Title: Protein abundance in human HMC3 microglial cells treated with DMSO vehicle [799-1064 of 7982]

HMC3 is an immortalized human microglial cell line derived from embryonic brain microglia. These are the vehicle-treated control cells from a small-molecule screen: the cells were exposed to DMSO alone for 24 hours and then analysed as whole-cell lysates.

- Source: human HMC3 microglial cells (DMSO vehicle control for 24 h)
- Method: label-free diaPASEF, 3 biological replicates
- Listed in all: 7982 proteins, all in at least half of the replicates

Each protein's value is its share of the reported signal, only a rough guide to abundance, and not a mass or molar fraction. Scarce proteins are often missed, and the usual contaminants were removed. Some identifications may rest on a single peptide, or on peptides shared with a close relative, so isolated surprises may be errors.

gene,accession,protein,amount (%),detected in
MTHFD2,P13995,"Bifunctional methylenetetrahydrofolate dehydrogenase/cyclohydrolase, mitochondrial",0.026,3/3
EBP,Q15125,"3-beta-hydroxysteroid-Delta(8),Delta(7)-isomerase",0.026,3/3
HDGFL2,Q7Z4V5,Hepatoma-derived growth factor-related protein 2,0.026,3/3
CAP1,Q01518,Adenylyl cyclase-associated protein 1,0.026,3/3
CHP1,Q99653,Calcineurin B homologous protein 1,0.026,3/3
IPO5,O00410,Importin-5,0.026,3/3
BET1,O15155,BET1 homolog,0.026,3/3
SLC25A13,Q9UJS0,"Electrogenic aspartate/glutamate antiporter SLC25A13, mitochondrial",0.026,3/3
PAICS,P22234,Bifunctional phosphoribosylaminoimidazole carboxylase/phosphoribosylaminoimidazole succinocarboxamide synthetase,0.026,3/3
REEP5,Q00765,Receptor expression-enhancing protein 5,0.026,3/3
NUDT21,O43809,Cleavage and polyadenylation specificity factor subunit 5,0.026,3/3
STAU1,O95793,Double-stranded RNA-binding protein Staufen homolog 1,0.026,3/3
SNRPB/SNRPN,P14678,Small nuclear ribonucleoprotein-associated proteins B and B',0.026,3/3
CCT3,P49368,T-complex protein 1 subunit gamma,0.026,3/3
NUP43,Q8NFH3,Nucleoporin Nup43,0.026,3/3
CNP,P09543,"2',3'-cyclic-nucleotide 3'-phosphodiesterase",0.026,3/3
DNAJB11,Q9UBS4,DnaJ homolog subfamily B member 11,0.026,3/3
PKP2,Q99959,Plakophilin-2,0.026,3/3
HDAC1/HDAC2,Q13547,Histone deacetylase 1,0.026,3/3
CCAR2,Q8N163,Cell cycle and apoptosis regulator protein 2,0.026,3/3
RSL1D1,O76021,Ribosomal L1 domain-containing protein 1,0.026,3/3
DDX6,P26196,Probable ATP-dependent RNA helicase DDX6,0.026,3/3
PRPF8,Q6P2Q9,Pre-mRNA-processing-splicing factor 8,0.026,3/3
SF3A2,Q15428,Splicing factor 3A subunit 2,0.026,3/3
JPT1,Q9UK76,Jupiter microtubule associated homolog 1,0.026,3/3
COX6B1,P14854,Cytochrome c oxidase subunit 6B1,0.026,3/3
DAD1,P61803,Dolichyl-diphosphooligosaccharide--protein glycosyltransferase subunit DAD1,0.026,3/3
PEBP1,P30086,Phosphatidylethanolamine-binding protein 1,0.026,3/3
UBQLN2,Q9UHD9,Ubiquilin-2,0.026,3/3
LEMD2,Q8NC56,LEM domain-containing protein 2,0.025,3/3
MRPL53,Q96EL3,Large ribosomal subunit protein mL53,0.025,3/3
NOMO1/NOMO2,Q15155,BOS complex subunit NOMO1,0.025,3/3
RPS24,P62847,Small ribosomal subunit protein eS24,0.025,3/3
NDUFB6,O95139,NADH dehydrogenase [ubiquinone] 1 beta subcomplex subunit 6,0.025,3/3
OAT,P04181,"Ornithine aminotransferase, mitochondrial",0.025,3/3
SEC61B,P60468,Protein transport protein Sec61 subunit beta,0.025,3/3
TPX2,Q9ULW0,Targeting protein for Xklp2,0.025,3/3
LGALS3BP,Q08380,Galectin-3-binding protein,0.025,3/3
RTCB,Q9Y3I0,RNA-splicing ligase RtcB homolog,0.025,3/3
GRB2,P62993,Growth factor receptor-bound protein 2,0.025,3/3
NUP214,P35658,Nuclear pore complex protein Nup214,0.025,3/3
B2M,P61769,Beta-2-microglobulin,0.025,3/3
SSB,P05455,Lupus La protein,0.025,3/3
PALM2AKAP2,Q9Y2D5,PALM2-AKAP2 fusion protein,0.025,3/3
SAR1A/SAR1B,Q9NR31,Small COPII coat GTPase SAR1A,0.025,3/3
RACK1,P63244,Small ribosomal subunit protein RACK1,0.025,3/3
SLC25A24,Q6NUK1,Mitochondrial adenyl nucleotide antiporter SLC25A24,0.025,3/3
SMC1A,Q14683,Structural maintenance of chromosomes protein 1A,0.025,3/3
NDUFS1,P28331,"NADH-ubiquinone oxidoreductase 75 kDa subunit, mitochondrial",0.025,3/3
MYL12B/MYL12A,O14950,Myosin regulatory light chain 12B,0.025,3/3
UBA1,P22314,Ubiquitin-like modifier-activating enzyme 1,0.025,3/3
APEX1,P27695,DNA repair nuclease/redox regulator APEX1,0.025,3/3
ADAR,P55265,Double-stranded RNA-specific adenosine deaminase,0.025,3/3
DSTN,P60981,Destrin,0.025,3/3
CPOX,P36551,"Oxygen-dependent coproporphyrinogen-III oxidase, mitochondrial",0.025,3/3
RAB14,P61106,Ras-related protein Rab-14,0.024,3/3
STRBP,Q96SI9,Spermatid perinuclear RNA-binding protein,0.024,3/3
RPL18A,Q02543,Large ribosomal subunit protein eL20,0.024,3/3
PLP2,Q04941,Proteolipid protein 2,0.024,3/3
EIF1AX,P47813,"Eukaryotic translation initiation factor 1A, X-chromosomal",0.024,3/3
SHMT1/SHMT2,P34896,"Serine hydroxymethyltransferase, cytosolic",0.024,3/3
LAMB1,P07942,Laminin subunit beta-1,0.024,3/3
PPIH,O43447,Peptidyl-prolyl cis-trans isomerase H,0.024,3/3
MTREX,P42285,Exosome RNA helicase MTR4,0.024,3/3
DLAT,P10515,"Dihydrolipoyllysine-residue acetyltransferase component of pyruvate dehydrogenase complex, mitochondrial",0.024,3/3
PRPF3,O43395,U4/U6 small nuclear ribonucleoprotein Prp3,0.024,3/3
NDUFB9,Q9Y6M9,NADH dehydrogenase [ubiquinone] 1 beta subcomplex subunit 9,0.024,3/3
PDLIM2,Q96JY6,PDZ and LIM domain protein 2,0.024,3/3
GPX8,Q8TED1,Probable glutathione peroxidase 8,0.024,3/3
LSM3,P62310,U6 snRNA-associated Sm-like protein LSm3,0.024,3/3
BTF3,P20290,Transcription factor BTF3,0.024,3/3
DDX27,Q96GQ7,Probable ATP-dependent RNA helicase DDX27,0.024,3/3
PTBP2,Q9UKA9,Polypyrimidine tract-binding protein 2,0.024,3/3
RBM25,P49756,RNA-binding protein 25,0.024,3/3
LGALS3,P17931,Galectin-3,0.024,3/3
LRP1,Q07954,Prolow-density lipoprotein receptor-related protein 1,0.024,3/3
RNH1,P13489,Ribonuclease inhibitor,0.024,3/3
TP53BP1,Q12888,TP53-binding protein 1,0.024,3/3
AIFM1,O95831,"Apoptosis-inducing factor 1, mitochondrial",0.024,3/3
CELF1,Q92879,CUGBP Elav-like family member 1,0.024,3/3
ACP2,P11117,Lysosomal acid phosphatase,0.024,3/3
BCAS2,O75934,Pre-mRNA-splicing factor SPF27,0.024,3/3
DDX1,Q92499,ATP-dependent RNA helicase DDX1,0.024,3/3
COPB2,P35606,Coatomer subunit beta',0.024,3/3
EIF2S2,P20042,Eukaryotic translation initiation factor 2 subunit 2,0.024,3/3
TCERG1,O14776,Transcription elongation regulator 1,0.024,3/3
FLOT1,O75955,Flotillin-1,0.023,3/3
GTF2I,P78347,General transcription factor II-I,0.023,3/3
PLOD1,Q02809,"Procollagen-lysine,2-oxoglutarate 5-dioxygenase 1",0.023,3/3
CFL2,Q9Y281,Cofilin-2,0.023,3/3
CYCS,P99999,Cytochrome c,0.023,3/3
RARS1,P54136,"Arginine--tRNA ligase, cytoplasmic",0.023,3/3
NDUFS8,O00217,"NADH dehydrogenase [ubiquinone] iron-sulfur protein 8, mitochondrial",0.023,3/3
HIGD1A,Q9Y241,"HIG1 domain family member 1A, mitochondrial",0.023,3/3
RAC2/RAC1,P15153,Ras-related C3 botulinum toxin substrate 2,0.023,3/3
MPHOSPH10,O00566,U3 small nucleolar ribonucleoprotein protein MPP10,0.023,3/3
TUBB6,Q9BUF5,Tubulin beta-6 chain,0.023,3/3
ATP5MG,O75964,"ATP synthase F(0) complex subunit g, mitochondrial",0.023,3/3
GNB2/GNB4,P62879,Guanine nucleotide-binding protein G(I)/G(S)/G(T) subunit beta-2,0.023,3/3
PTRH2,Q9Y3E5,"Peptidyl-tRNA hydrolase 2, mitochondrial",0.023,3/3
PALM,O75781,Paralemmin-1,0.023,3/3
MARCKSL1,P49006,MARCKS-related protein,0.023,3/3
SEC23A,Q15436,Protein transport protein Sec23A,0.023,3/3
PDHA1,P08559,"Pyruvate dehydrogenase E1 component subunit alpha, somatic form, mitochondrial",0.023,3/3
CSNK2A1,P68400,Casein kinase II subunit alpha,0.023,3/3
ERBIN,Q96RT1,Erbin,0.023,3/3
DIABLO,Q9NR28,Diablo IAP-binding mitochondrial protein,0.023,3/3
GAR1,Q9NY12,H/ACA ribonucleoprotein complex subunit 1,0.023,3/3
NUP58,Q9BVL2,Nucleoporin p58/p45,0.023,3/3
COPE,O14579,Coatomer subunit epsilon,0.023,3/3
COL1A2,P08123,Collagen alpha-2(I) chain,0.023,3/3
PPL,O60437,Periplakin,0.023,3/3
RPS27L,Q71UM5,Ribosomal protein eS27-like,0.023,3/3
SAMM50,Q9Y512,Sorting and assembly machinery component 50 homolog,0.023,3/3
TRA2A,Q13595,Transformer-2 protein homolog alpha,0.023,3/3
OCC1,Q8TAD7,Overexpressed in colon carcinoma 1 protein,0.023,3/3
DDX23,Q9BUQ8,Probable ATP-dependent RNA helicase DDX23,0.023,3/3
SRRT,Q9BXP5,Serrate RNA effector molecule homolog,0.023,3/3
RO60,P10155,RNA-binding protein RO60,0.023,3/3
INCENP,Q9NQS7,Inner centromere protein,0.023,3/3
CSE1L,P55060,Exportin-2,0.023,3/3
CCT5,P48643,T-complex protein 1 subunit epsilon,0.023,3/3
HLA-H/HLA-A/HLA-C,P01893,"Putative HLA class I histocompatibility antigen, alpha chain H",0.023,3/3
HINT2,Q9BX68,Adenosine 5'-monophosphoramidase HINT2,0.023,3/3
ELOB,Q15370,Elongin-B,0.023,3/3
NUP107,P57740,Nuclear pore complex protein Nup107,0.023,3/3
PSMC6,P62333,26S proteasome regulatory subunit 10B,0.022,3/3
WDR43,Q15061,WD repeat-containing protein 43,0.022,3/3
ATAD3B/ATAD3A,Q5T9A4,ATPase family AAA domain-containing protein 3B,0.022,3/3
HTRA2,O43464,"Serine protease HTRA2, mitochondrial",0.022,3/3
SARS1,P49591,"Serine--tRNA ligase, cytoplasmic",0.022,3/3
PPA1,Q15181,Inorganic pyrophosphatase,0.022,3/3
ERLIN1,O75477,Erlin-1,0.022,3/3
CLINT1,Q14677,Clathrin interactor 1,0.022,3/3
EIF3A,Q14152,Eukaryotic translation initiation factor 3 subunit A,0.022,3/3
RAB15,P59190,Ras-related protein Rab-15,0.022,3/3
FDXR,P22570,"NADPH:adrenodoxin oxidoreductase, mitochondrial",0.022,3/3
TCOF1,Q13428,Treacle protein,0.022,3/3
CAPZB,P47756,F-actin-capping protein subunit beta,0.022,3/3
UBE2D1/UBE2D3/UBE2D2,P51668,Ubiquitin-conjugating enzyme E2 D1,0.022,3/3
YWHAH,Q04917,14-3-3 protein eta,0.022,3/3
FEN1,P39748,Flap endonuclease 1,0.022,3/3
SOD1,P00441,Superoxide dismutase [Cu-Zn],0.022,3/3
SNW1,Q13573,SNW domain-containing protein 1,0.022,3/3
NSA2,O95478,Ribosome biogenesis protein NSA2 homolog,0.022,3/3
UBE2N,P61088,Ubiquitin-conjugating enzyme E2 N,0.022,3/3
RRAS2,P62070,Ras-related protein R-Ras2,0.022,3/3
PIGS,Q96S52,GPI-anchor transamidase component PIGS,0.022,3/3
PPP1R18,Q6NYC8,Phostensin,0.022,3/3
MBNL2/MBNL1,Q5VZF2,Muscleblind-like protein 2,0.022,3/3
MTCH2,Q9Y6C9,Mitochondrial carrier homolog 2,0.022,3/3
SYNJ2BP,P57105,Synaptojanin-2-binding protein,0.022,3/3
GNA14/GNA11/GNAQ,O95837,Guanine nucleotide-binding protein subunit alpha-14,0.022,3/3
LSM14B,Q9BX40,Protein LSM14 homolog B,0.022,3/3
FLOT2,Q14254,Flotillin-2,0.022,3/3
SUCLG1,P53597,"Succinate--CoA ligase [ADP/GDP-forming] subunit alpha, mitochondrial",0.022,3/3
TBL3,Q12788,Transducin beta-like protein 3,0.022,3/3
CTNNA2,P26232,Catenin alpha-2,0.022,3/3
PRDX6,P30041,Peroxiredoxin-6,0.022,3/3
RAC1,P63000,Ras-related C3 botulinum toxin substrate 1,0.021,3/3
ALG2,Q9H553,"Alpha-1,3/1,6-mannosyltransferase ALG2",0.021,3/3
HLA-C,P10321,"HLA class I histocompatibility antigen, C alpha chain",0.021,3/3
NUP133,Q8WUM0,Nuclear pore complex protein Nup133,0.021,3/3
EIF4G1,Q04637,Eukaryotic translation initiation factor 4 gamma 1,0.021,3/3
PRPF6,O94906,Pre-mRNA-processing factor 6,0.021,3/3
SP100/SP140L,P23497,Nuclear autoantigen Sp-100,0.021,3/3
UBAP2L,Q14157,Ubiquitin-associated protein 2-like,0.021,3/3
FTSJ3,Q8IY81,pre-rRNA 2'-O-ribose RNA methyltransferase FTSJ3,0.021,3/3
CD151,P48509,CD151 antigen,0.021,3/3
RAB35,Q15286,Ras-related protein Rab-35,0.021,3/3
HSPA13,P48723,Heat shock 70 kDa protein 13,0.021,3/3
RTN3,O95197,Reticulon-3,0.021,3/3
PPP2CB/PPP2CA,P62714,Serine/threonine-protein phosphatase 2A catalytic subunit beta isoform,0.021,3/3
ARMC1,Q9NVT9,Armadillo repeat-containing protein 1,0.021,3/3
NEDD8,Q15843,Ubiquitin-like protein NEDD8,0.021,3/3
NUP50,Q9UKX7,Nuclear pore complex protein Nup50,0.021,3/3
UBQLN4/UBQLN1,Q9NRR5,Ubiquilin-4,0.021,3/3
ERGIC3,Q9Y282,Endoplasmic reticulum-Golgi intermediate compartment protein 3,0.021,3/3
NUDC,Q9Y266,Nuclear migration protein nudC,0.021,3/3
NINL,Q9Y2I6,Ninein-like protein,0.021,3/3
TIA1/TIAL1,P31483,Cytotoxic granule associated RNA binding protein TIA1,0.021,3/3
SRPRA,P08240,Signal recognition particle receptor subunit alpha,0.021,3/3
DDX42,Q86XP3,ATP-dependent RNA helicase DDX42,0.021,3/3
UBXN4,Q92575,UBX domain-containing protein 4,0.021,3/3
PEF1,Q9UBV8,Peflin,0.021,3/3
RFC4,P35249,Replication factor C subunit 4,0.021,3/3
TIMM23,O14925,Mitochondrial import inner membrane translocase subunit Tim23,0.021,3/3
G3BP2,Q9UN86,Ras GTPase-activating protein-binding protein 2,0.021,3/3
COX7A2,P14406,"Cytochrome c oxidase subunit 7A2, mitochondrial",0.021,3/3
TNPO1,Q92973,Transportin-1,0.021,3/3
ACTL6A,O96019,Actin-like protein 6A,0.021,3/3
ERP44,Q9BS26,Endoplasmic reticulum resident protein 44,0.021,3/3
RGPD8/RANBP2/RGPD4/…,O14715,RANBP2-like and GRIP domain-containing protein 8,0.021,3/3
SEPTIN9,Q9UHD8,Septin-9,0.021,3/3
MRGBP,Q9NV56,MRG/MORF4L-binding protein,0.021,3/3
EXOSC4,Q9NPD3,Exosome complex component RRP41,0.021,3/3
CAMK2G/CAMK2D,Q13555,Calcium/calmodulin-dependent protein kinase type II subunit gamma,0.021,3/3
ACAP1,Q15027,"Arf-GAP with coiled-coil, ANK repeat and PH domain-containing protein 1",0.021,3/3
SRM,P19623,Spermidine synthase,0.021,3/3
MYBBP1A,Q9BQG0,Myb-binding protein 1A,0.021,3/3
UBE2L3,P68036,Ubiquitin-conjugating enzyme E2 L3,0.021,3/3
LRPAP1,P30533,Alpha-2-macroglobulin receptor-associated protein,0.021,3/3
AP2M1,Q96CW1,AP-2 complex subunit mu,0.021,3/3
PAF1,Q8N7H5,RNA polymerase II-associated factor 1 homolog,0.021,3/3
NCBP3,Q53F19,Nuclear cap-binding protein subunit 3,0.021,3/3
ARF3/ARF1,P61204,ADP-ribosylation factor 3,0.021,3/3
NUP35,Q8NFH5,Nucleoporin NUP35,0.021,3/3
YAP1,P46937,Transcriptional coactivator YAP1,0.021,3/3
SET,Q01105,Protein SET,0.021,3/3
TMX3,Q96JJ7,Protein disulfide-isomerase TMX3,0.02,3/3
PRKCA,P17252,Protein kinase C alpha type,0.02,3/3
NPLOC4,Q8TAT6,Nuclear protein localization protein 4 homolog,0.02,3/3
TOMM6,Q96B49,Mitochondrial import receptor subunit TOM6 homolog,0.02,3/3
ITGAV,P06756,Integrin alpha-V,0.02,3/3
YME1L1,Q96TA2,ATP-dependent zinc metalloprotease YME1L1,0.02,3/3
MRPL15,Q9P015,Large ribosomal subunit protein uL15m,0.02,3/3
GNG5,P63218,Guanine nucleotide-binding protein G(I)/G(S)/G(O) subunit gamma-5,0.02,3/3
CCAR1,Q8IX12,Cell division cycle and apoptosis regulator protein 1,0.02,3/3
CDKN2A,P42771,Cyclin-dependent kinase inhibitor 2A,0.02,3/3
NEU1,Q99519,Sialidase-1,0.02,3/3
CLTB,P09497,Clathrin light chain B,0.02,3/3
DNAJA1,P31689,DnaJ homolog subfamily A member 1,0.02,3/3
SFN/YWHAG/YWHAZ/…,P31947,14-3-3 protein sigma,0.02,2/3
ATP5MK,Q96IX5,"ATP synthase F(0) complex subunit k, mitochondrial",0.02,3/3
GNL3,Q9BVP2,Guanine nucleotide-binding protein-like 3,0.02,3/3
SCAMP2,O15127,Secretory carrier-associated membrane protein 2,0.02,3/3
NRAS,P01111,GTPase NRas,0.02,3/3
BAG2,O95816,BAG family molecular chaperone regulator 2,0.02,3/3
CAT,P04040,Catalase,0.02,3/3
DPYSL3/DPYSL2,Q14195,Dihydropyrimidinase-related protein 3,0.02,3/3
STMN2,Q93045,Stathmin-2,0.02,3/3
RAB5A/RAB5C/RAB5B,P20339,Ras-related protein Rab-5A,0.02,3/3
USO1,O60763,General vesicular transport factor p115,0.02,3/3
CPSF7,Q8N684,Cleavage and polyadenylation specificity factor subunit 7,0.02,3/3
CCT2,P78371,T-complex protein 1 subunit beta,0.02,3/3
PLIN2,Q99541,Perilipin-2,0.02,3/3
MIX23,Q4VC31,Protein MIX23,0.02,3/3
RDX,P35241,Radixin,0.02,3/3
EDF1,O60869,Endothelial differentiation-related factor 1,0.02,3/3
AP2B1/AP1B1,P63010,AP-2 complex subunit beta,0.02,3/3
SART1,O43290,U4/U6.U5 tri-snRNP-associated protein 1,0.02,3/3
CENPQ,Q7L2Z9,Centromere protein Q,0.02,3/3
LSM4,Q9Y4Z0,U6 snRNA-associated Sm-like protein LSm4,0.02,3/3
ACOT8,O14734,Acyl-coenzyme A thioesterase 8,0.02,3/3
UQCRC2,P22695,"Cytochrome b-c1 complex subunit 2, mitochondrial",0.02,3/3
AP2A1,O95782,AP-2 complex subunit alpha-1,0.02,3/3
NOC2L,Q9Y3T9,Nucleolar complex protein 2 homolog,0.02,3/3
DDB1,Q16531,DNA damage-binding protein 1,0.02,3/3
COL18A1,P39060,Collagen alpha-1(XVIII) chain,0.02,3/3
PSMC1,P62191,26S proteasome regulatory subunit 4,0.02,3/3
GORASP2,Q9H8Y8,Golgi reassembly-stacking protein 2,0.02,3/3
ATP5PO,P48047,"ATP synthase peripheral stalk subunit OSCP, mitochondrial",0.02,3/3
KPNA3/KPNA4,O00505,Importin subunit alpha-4,0.02,3/3
MRPL41,Q8IXM3,Large ribosomal subunit protein mL41,0.02,3/3
NNT,Q13423,"NAD(P) transhydrogenase, mitochondrial",0.02,3/3
CHERP,Q8IWX8,Calcium homeostasis endoplasmic reticulum protein,0.02,3/3
RBBP7,Q16576,Histone-binding protein RBBP7,0.019,3/3
GNA13,Q14344,Guanine nucleotide-binding protein subunit alpha-13,0.019,3/3
EIF3J,O75822,Eukaryotic translation initiation factor 3 subunit J,0.019,3/3
FKBP2,P26885,Peptidyl-prolyl cis-trans isomerase FKBP2,0.019,3/3
SPECC1L,Q69YQ0,Cytospin-A,0.019,3/3
IK,Q13123,Protein Red,0.019,3/3
ACP1,P24666,Low molecular weight phosphotyrosine protein phosphatase,0.019,3/3
PRPS2/PRPS1,P11908,Ribose-phosphate pyrophosphokinase 2,0.019,3/3
PPIG,Q13427,Peptidyl-prolyl cis-trans isomerase G,0.019,3/3
GPD2,P43304,"Glycerol-3-phosphate dehydrogenase, mitochondrial",0.019,3/3